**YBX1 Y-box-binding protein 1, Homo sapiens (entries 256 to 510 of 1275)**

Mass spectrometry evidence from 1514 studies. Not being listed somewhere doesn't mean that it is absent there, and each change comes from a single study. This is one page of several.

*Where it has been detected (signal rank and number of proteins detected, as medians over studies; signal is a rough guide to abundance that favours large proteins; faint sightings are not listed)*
• NCI-H1975 cells | #320 of 5500 (2 studies, 220 to 410)
• kidney tubular epithelial cells | #410 of 9200 (1 study)
• KCNR cells | #400 of 8700 (1 study)
• 2-cell embryo | #340 of 6100 (1 study)
• HEL92.1.7 cells | #330 of 5800 (1 study)
• HK-2 cells | #290 of 4600 (2 studies, 280 to 310)
• Hs 766T cells | #210 of 2400 (2 studies, 190 to 240)
• A-498 cells | #320 of 5300 (2 studies, 220 to 420)
• HepG2 cells | #330 of 5800 (21 studies, middle half 170 to 670)
• naive B cells | #250 of 3300 (2 studies, 170 to 330)
• HEK293T cells (Homo sapiens with Human immunodeficiency virus 2) | #120 of 820 (1 study)
• OMM2.3 cells | #250 of 3300 (1 study)
• MM6 cells | #340 of 5900 (1 study)
• HL-60 cells | #300 of 4600 (6 studies, 90 to 450)
• SKM-1 cells | #340 of 6000 (1 study)
• MCF10A cells | #260 of 3400 (11 studies, middle half 230 to 360)
• DKFZ-BT66 cells | #340 of 5700 (1 study)
• QH cells | #270 of 3500 (1 study)
• SK-HEP-1 cells | #270 of 3600 (1 study)
• gingival epithelial cells | #150 of 1100 (1 study)
• SK-MEL-147 cells | #400 of 8000 (1 study)
• pluripotent stem cell-derived neurons | #290 of 4100 (1 study)
• A549 cells (Homo sapiens with Severe acute respiratory syndrome coronavirus 2) | #290 of 4100 (4 studies, 89 to 1300)
• LNCaP cells | #320 of 5000 (8 studies, middle half 240 to 780)
• MKN45 cells | #220 of 2400 (1 study)
• iPSC-derived skeletal muscle cells | #160 of 1200 (1 study)
• A431 cells | #360 of 6200 (4 studies, 260 to 630)
• C1R cells | #220 of 2200 (1 study)
• NUGC cells | #220 of 2200 (1 study)
• COR-L24 cells | #420 of 8500 (1 study)
• low-grade serous ovarian carcinoma cell lines | #340 of 5500 (1 study)
• SU-DIPGXIII cells | #240 of 2600 (1 study)
• 1321N1 cells | #480 of 11000 (1 study)
• EOL-1 cells | #360 of 5900 (1 study)
• CFPAC-1 cells | #220 of 2200 (2 studies, 130 to 310)
• HFF-1 cells (Homo sapiens with Human betaherpesvirus 5) | #330 of 5100 (1 study)
• HaCaT cells | #300 of 3900 (7 studies, 74 to 960)
• BT-474 cells | #370 of 6100 (3 studies, 280 to 580)
• gingival fibroblasts (Homo sapiens with Human alphaherpesvirus 1) | #340 of 5200 (1 study)
• T24 cells | #310 of 4400 (4 studies, 120 to 390)
• MO3.13 cells | #200 of 1800 (4 studies, 110 to 2000)
• SU.86.86 cells | #420 of 7900 (1 study)
• ARPE-19 cells | #390 of 6600 (2 studies, 360 to 420)
• hTERT RPE-1 cells | #400 of 7100 (3 studies, 330 to 830)
• bladder cancer cell lines | #340 of 4900 (1 study)
• kidney organoids | #300 of 3800 (2 studies, 180 to 420)
• SUM159PT cells | #360 of 5600 (6 studies, 88 to 4200)
• PC-3 cells | #370 of 5800 (10 studies, middle half 150 to 600)
• DU145 cells | #380 of 6200 (2 studies, 300 to 480)
• prostate cancer cells | #330 of 4500 (4 studies, 38 to 870)
• RD cells | #430 of 7700 (2 studies, 280 to 580)
• neural progenitor cells | #370 of 5700 (5 studies, 76 to 690)
• iPSC-derived neurons | #400 of 6600 (5 studies, 180 to 580)
• leukemic stem/progenitor cells | #440 of 7800 (1 study)
• U-87 MG cells | #360 of 5200 (4 studies, 140 to 570)
• enteroids | #400 of 6300 (1 study)
• THP-1 macrophages | #340 of 4800 (11 studies, middle half 170 to 580)
• HCA2 fibroblasts | #220 of 2000 (1 study)
• T-ALL cells | #350 of 4800 (2 studies, 42 to 660)
• A549-ACE2 cells | #380 of 5700 (3 studies, 180 to 2200)
• MM.1S cells | #370 of 5400 (7 studies, 110 to 1000)
• MelJuSo cells | #360 of 5000 (2 studies, 280 to 440)
• TT cells | #460 of 8100 (1 study)
• A549-ACE2 cells (Homo sapiens with Severe acute respiratory syndrome coronavirus 2) | #390 of 5700 (3 studies, 200 to 2400)
• dermal lymphatic endothelial cells | #350 of 4600 (1 study)
• alveolar type 2 epithelial cells | #260 of 2600 (1 study)
• LM2 cells | #450 of 7400 (1 study)
• medulloblastoma | #460 of 7700 (2 studies, 370 to 540)
• cerebral organoids | #420 of 6500 (6 studies, 59 to 2000)
• myotubes | #260 of 2500 (3 studies, 230 to 810)
• A549 cells | #420 of 6200 (32 studies, middle half 250 to 790)
• BxPC-3 cells | #310 of 3300 (3 studies, 110 to 310)
• umbilical vein endothelial cells | #340 of 4100 (6 studies, 71 to 480)
• HCC38 cells | #160 of 960 (1 study)
• MRC-5 cells | #320 of 3500 (3 studies, 210 to 1100)
• tonsil | #380 of 5000 (1 study)
• PSN1 cells | #500 of 8900 (1 study)
• ME-1 cells | #410 of 5800 (1 study)
• KYSE-270 cells | #490 of 8300 (1 study)
• A549 cells (Homo sapiens with Human adenovirus C serotype 5) | #400 of 5600 (1 study)
• colon goblet cells | #440 of 6800 (1 study)
• colorectal adenoma | #390 of 5200 (2 studies)
• RPMI-8226 cells | #380 of 4900 (3 studies, 300 to 750)
• PANC-1 and stellate cell co-culture | #260 of 2200 (1 study)
• iPSC-derived cardiomyocytes | #370 of 4600 (8 studies, middle half 240 to 760)
• KURAMOCHI cells | #390 of 5100 (1 study)
• intestine | #270 of 2400 (2 studies, 220 to 310)
• SCC-25 cells | #320 of 3300 (1 study)
• peripheral blood leukocytes | #350 of 4100 (1 study)
• SW1990 cells | #460 of 7000 (1 study)
• 2102Ep cells | #310 of 3200 (1 study)
• SW1463 cells | #510 of 8600 (1 study)
• UPMD2 cells | #310 of 3200 (1 study)
• SCaBER cells | #410 of 5400 (1 study)
• U2OS cells | #430 of 5900 (16 studies, middle half 150 to 1500)
• jejunal mucosa | #450 of 6400 (1 study)
• KM12 cells | #420 of 5500 (2 studies, 270 to 560)
• NCI-H838 cells | #320 of 3100 (1 study)
• AML blasts | #400 of 5000 (1 study)
• ovarian tumor | #480 of 7300 (3 studies, 280 to 540)
• OE19 cells | #320 of 3200 (1 study)
• bone marrow reticulocytes | #240 of 1700 (1 study)
• MCF7 cells | #370 of 4200 (36 studies, middle half 210 to 520)
• Caki-2 cells | #260 of 2100 (2 studies)
• bone marrow mesenchymal stromal cells | #400 of 4800 (2 studies, 260 to 540)
• HAP1 cells | #480 of 7100 (11 studies, middle half 160 to 770)
• chorionic villus | #150 of 680 (1 study)
• NALM-6 cells | #520 of 8100 (1 study)
• skin fibroblasts | #370 of 4100 (9 studies, middle half 170 to 480)
• induced regulatory T cells | #350 of 3500 (1 study)
• LNCaP-abl cells | #250 of 1900 (1 study)
• iPSC-derived myoblasts | #440 of 5700 (1 study)
• HCC827 cells | #390 of 4500 (2 studies, 310 to 480)
• monocyte-derived dendritic cells | #270 of 2100 (1 study)
• Expi293F cells | #350 of 3400 (1 study)
• lentoid bodies | #550 of 8700 (1 study)
• cardiac endothelial cells | #540 of 8400 (1 study)
• brain endothelial cells | #550 of 8500 (1 study)
• U1 cells (Homo sapiens with Human immunodeficiency virus 1) | #480 of 6400 (1 study)
• lymphoblastoid cells | #360 of 3600 (2 studies, 260 to 460)
• pancreatic ductal adenocarcinoma cells | #230 of 1400 (1 study)
• NCI-H929 cells | #560 of 8500 (1 study)
• HFFF2 cells (Homo sapiens with Human betaherpesvirus 5) | #500 of 6800 (1 study)
• neural retina | #170 of 810 (1 study)
• kidney endothelial cells | #560 of 8500 (1 study)
• BT12 cells | #290 of 2400 (1 study)
• naive pluripotent stem cells | #400 of 4300 (1 study)
• coronary artery smooth muscle cells | #370 of 3600 (2 studies, 360 to 370)
• mesenchymal stem cells | #420 of 4800 (4 studies, 220 to 1500)
• RC-K8 cells | #540 of 7800 (1 study)
• WM239A cells | #520 of 7200 (1 study)
• medulloblastoma tumor | #560 of 8300 (1 study)
• H4 cells | #440 of 5100 (1 study)
• NT2-D1 cells | #430 of 4800 (1 study)
• skeletal muscle organoids | #190 of 920 (1 study)
• granulosa cells | #400 of 4000 (4 studies, 260 to 470)
• embryonic stem cells | #530 of 7100 (6 studies, 260 to 2600)
• A673 cells | #480 of 5900 (2 studies, 39 to 930)
• CD8+ T cells | #300 of 2400 (4 studies, 200 to 560)
• HSC-6 cells | #360 of 3200 (1 study)
• liver endothelial cells | #580 of 8400 (1 study)
• Capan-2 cells | #310 of 2400 (3 studies, 91 to 420)
• jejunal enterocytes | #500 of 6200 (1 study)
• iPSC-derived astrocytes | #530 of 6800 (4 studies, 100 to 740)
• synovial fibroblasts | #410 of 4100 (2 studies, 110 to 700)
• dermal fibroblasts | #470 of 5300 (10 studies, middle half 280 to 610)
• cortical plate | #330 of 2600 (1 study)
• patient-derived tumoroids | #530 of 6600 (1 study)
• Huh-7 Lunet cells | #340 of 2700 (1 study)
• peripheral blood mononuclear cells | #500 of 5900 (5 studies, 200 to 2400)
• iPSC-derived dopaminergic neurons | #610 of 8800 (1 study)
• cardiac fibroblasts | #370 of 3200 (2 studies, 360 to 380)
• BPH1 cells | #260 of 1600 (1 study)
• KM12L4a cells | #490 of 5600 (1 study)
• lung endothelial cells | #610 of 8500 (1 study)
• LGG275 astrocytoma cells | #480 of 5300 (1 study)
• tumor | #530 of 6200 (1 study)
• Merkel cell carcinoma xenograft tumor (Homo sapiens with Mus musculus) | #690 of 11000 (1 study)
• transplanted colon organoids | #460 of 4700 (1 study)
• aortic endothelial cells | #530 of 6100 (2 studies, 460 to 600)
• AsPC-1 cells | #420 of 4000 (3 studies, 230 to 800)
• KMS-34 cells | #460 of 4700 (1 study)
• olfactory neuroepithelial cells | #370 of 2900 (1 study)
• 92-1 cells | #370 of 2900 (1 study)
• MOLT-4 cells | #510 of 5600 (2 studies, 240 to 780)
• blood outgrowth endothelial cells | #620 of 8300 (1 study)
• RPE1 cells | #380 of 3000 (5 studies, 170 to 720)
• SK-N-SH cells (Homo sapiens with Severe acute respiratory syndrome coronavirus 2) | #460 of 4600 (1 study)
• Caki-1 cells | #320 of 2200 (3 studies, 200 to 840)
• Hs 578T cells | #510 of 5600 (2 studies, 320 to 700)
• intermediate monocytes | #440 of 4100 (1 study)
• HK-2 cells (Homo sapiens with Severe acute respiratory syndrome coronavirus 2) | #450 of 4300 (1 study)
• breast cell lines | #330 of 2300 (1 study)
• teratoma | #410 of 3400 (1 study)
• brainstem organoids | #390 of 3000 (1 study)
• RD cells (Homo sapiens with Enterovirus A71) | #360 of 2600 (1 study)
• ventricular zone | #360 of 2600 (1 study)
• monocyte-derived macrophages | #440 of 3900 (10 studies, middle half 330 to 670)
• HPAC cells | #360 of 2400 (3 studies, 130 to 360)
• foreskin fibroblasts | #400 of 3000 (3 studies, 140 to 540)
• H4 neuroglioma cells | #430 of 3500 (1 study)
• bone marrow | #460 of 3800 (2 studies, 410 to 500)
• differentiated neural progenitor cells | #570 of 5900 (1 study)
• lung adenocarcinoma cells | #630 of 7100 (2 studies, 450 to 810)
• bronchial epithelial cells | #450 of 3600 (2 studies, 260 to 650)
• iPSC-derived cardiac cells | #620 of 6800 (1 study)
• iPSC-derived macrophages | #500 of 4500 (4 studies, 320 to 1900)
• 3D bone model | #440 of 3300 (1 study)
• keratinocytes | #480 of 4000 (5 studies, 320 to 620)
• N/TERT keratinocytes | #520 of 4700 (1 study)
• JJN-3 cells | #700 of 8400 (1 study)
• CD34+ hematopoietic stem/progenitor cells | #630 of 7000 (1 study)
• podocytes | #390 of 2700 (2 studies, 200 to 590)
• endothelial colony forming cells | #700 of 8300 (1 study)
• Caco-2 cells | #520 of 4500 (7 studies, 52 to 1600)
• circulating osteoprogenitor cells | #410 of 2900 (1 study)
• colon organoids | #450 of 3300 (3 studies, 350 to 550)
• GP2d cells | #610 of 6200 (1 study)
• NUGC-4 cells | #380 of 2300 (1 study)
• choroid plexus organoids | #620 of 6300 (1 study)
• BEAS-2B cells | #330 of 1700 (2 studies, 170 to 480)
• Tig120 fibroblasts | #460 of 3500 (1 study)
• NCI-H292 cells | #360 of 2000 (1 study)
• honeycomb cyst airway | #470 of 3500 (1 study)
• epidermis of skin equivalent | #480 of 3700 (1 study)
• melanoma | #680 of 7300 (3 studies, 640 to 1200)
• amniotic fluid cells | #420 of 2700 (1 study)
• coronary artery endothelial cells | #560 of 4700 (3 studies, 360 to 2100)
• fibroblasts | #620 of 5700 (6 studies, 360 to 1600)
• mammary epithelial and breast cancer cell lines | #540 of 4300 (1 study)
• iPSC-derived neural cells | #750 of 8300 (1 study)
• OCI cells | #440 of 2900 (1 study)
• T2 cells | #570 of 4700 (1 study)
• Panc 10.05 cells | #620 of 5500 (1 study)
• RH36 cells | #550 of 4300 (1 study)
• 1BR3-hTERT cells | #730 of 7400 (1 study)
• spleen | #480 of 3200 (1 study)
• telencephalic organoids | #650 of 5900 (1 study)
• testicular peritubular cells | #290 of 1200 (1 study)
• fibroblasts (Homo sapiens with Murine respirovirus) | #730 of 7300 (1 study)
• UPMM3 cells | #490 of 3200 (1 study)
• HCT-15 cells | #660 of 5900 (2 studies, 140 to 1200)
• breast tumor | #520 of 3700 (8 studies, middle half 440 to 630)
• differentiated neurons | #490 of 3200 (1 study)
• VL-17A cells | #680 of 6100 (1 study)
• HSMM-C3 cells | #560 of 4100 (1 study)
• tumor interstitial fluid | #420 of 2200 (1 study)
• exocrine pancreas | #670 of 5800 (2 studies, 510 to 840)
• rectal cancer | #560 of 4000 (1 study)
• cortical neurons | #410 of 2200 (1 study)
• Caco-2 cells (Homo sapiens with Severe acute respiratory syndrome coronavirus 2) | #630 of 5100 (4 studies, 500 to 1700)
• EGI-1 cells | #680 of 5800 (1 study)
• iPSC-derived endothelial cells | #730 of 6700 (1 study)
• AC16 cells (Homo sapiens with Severe acute respiratory syndrome coronavirus 2) | #590 of 4400 (1 study)
• intracellular in epithelial cells (Pseudomonas aeruginosa with Homo sapiens) | #580 of 4200 (1 study)
• thymus | #500 of 3100 (1 study)
• internal thoracic artery endothelial cells | #490 of 3000 (1 study)
• fibroblastic foci | #470 of 2700 (1 study)
• conventional CD4+ T cells | #500 of 3000 (1 study)
• regulatory T cells | #510 of 3100 (1 study)
• bronchoalveolar lavage fluid | #350 of 1400 (2 studies, 230 to 460)
• esophageal epithelium | #460 of 2500 (1 study)
• cortical organoids | #640 of 4800 (5 studies, 170 to 1000)
• low-density neutrophils | #530 of 3200 (1 study)
• metastatic pancreatic ductal adenocarcinoma tumor | #770 of 7000 (1 study)
• fibroblasts (Homo sapiens with human cytomegalovirus) | #750 of 6600 (1 study)
• hippocampal graft (Homo sapiens with Mus musculus) | #810 of 7600 (1 study)
• intestinal organoids | #320 of 1200 (2 studies, 180 to 460)
• ileum | #560 of 3500 (1 study)
• colon | #620 of 4300 (8 studies, middle half 490 to 720)
• colorectal tumor | #600 of 4000 (5 studies, 170 to 2200)
• colorectal cancer organoids | #640 of 4600 (4 studies, 320 to 2100)
• Ishikawa cells | #700 of 5400 (2 studies, 140 to 1200)
• CHLA-266 cells | #500 of 2700 (1 study)
• LN-229 cells | #420 of 2000 (2 studies, 370 to 480)